**tRNA uridine(34) hydroxylase (trhO), Pseudomonas putida**

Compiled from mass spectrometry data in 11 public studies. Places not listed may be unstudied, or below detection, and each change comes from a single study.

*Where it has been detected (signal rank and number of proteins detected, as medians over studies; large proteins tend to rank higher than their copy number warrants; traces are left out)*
• cultured cells	rank 880 of 2000 (9 studies, middle half 720 to 1200)

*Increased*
• engineered Pseudomonas putida KT2440 strain grown in M9 minimal medium | p-coumarate added to D-alanine and L-malate vs D-alanine and L-malate alone | 2× (n=3)
• Pseudomonas putida KT2440 strain HGL0500 cultured in M9 glucose medium | isoprenol vs no isoprenol | 3.3× (n=3)
• genome-reduced Pseudomonas putida KT2440 SEM1.4 cells grown on acetate minimal medium | acetate-evolved clone vs parental strain, both grown in 100 mM acetate | 1.7× (n=4)
• genome-reduced Pseudomonas putida KT2440 SEM1.4 cells grown on acetate minimal medium | gacA E197K and fabB L77P double mutant vs parental strain, both grown in 100 mM acetate | 1.7× (n=4)

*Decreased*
• Pseudomonas putida KT2440 wild-type strain cultures | acetate vs glucose as carbon source | 2× (n=3)
• cells of engineered Pseudomonas putida KT2440 strains | evolved strain LSM1 vs parental strain JE3692, both in high sugar mixture medium | 2.8× (n=4)
• cells of engineered Pseudomonas putida KT2440 strains | high sugar mixture vs glucose minimal medium, evolved strain LSM1 | 2× (n=4)
• Pseudomonas putida KT2440 engineered strain 2595 | 24 h vs 8 h in deepwell plates | quantified only in deepwell 8 h (n=3)
• Pseudomonas putida KT2440 engineered strain 2595 | 48 h vs 8 h in deepwell plates | quantified only in deepwell 8 h (n=3)
• Pseudomonas putida KT2440 engineered strain 2595 | 48 h vs 8 h in tubes | quantified only in tube 8 h (n=3)
• Pseudomonas putida KT2440 CRISPRi strains engineered for isoprenol production | CRISPRi PP_0368+PP_0751+PP_0812+PP_0815 vs control strain | 2.4× (n=3)
• Pseudomonas putida KT2440 CRISPRi strains engineered for isoprenol production | CRISPRi PP_0368+PP_0751+PP_0813 vs control strain | 2.4× (n=3)
• Pseudomonas putida KT2440 CRISPRi strains engineered for isoprenol production | CRISPRi PP_0368+PP_0812+PP_0813+PP_0815 vs control strain | quantified only in control (n=3)
• Pseudomonas putida KT2440 CRISPRi strains engineered for isoprenol production | CRISPRi PP_0368+PP_0812+PP_0814 vs control strain | 2.6× (n=3); this study has 3 more such comparisons
• Pseudomonas putida KT2440 cells in early exponential growth | 30 mM NaF vs no NaF in PP_3125 deletion | 1.7× (n=3)
• Pseudomonas putida KT2440 cells in early exponential growth | 0.2 mM NaF vs no NaF in crcB deletion | 1.5× (n=3)
• Pseudomonas putida KT2440 cells | 0.5 uM PQQ vs DMSO, start-phase culture | 1.5× (n=4)
• Pseudomonas putida KT2440 cells | 50 uM PQQ vs DMSO, start-phase culture | 1.6× (n=4)

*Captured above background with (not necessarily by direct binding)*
• Pseudomonas putida KT2440 cells labeled in situ and enriched on streptavidin | PQQ2 probe vs native PQQ | 2.4× (n=4)
• Pseudomonas putida KT2440 cells labeled in situ and enriched on streptavidin | PQQ4 probe vs native PQQ | 2.2× (n=4)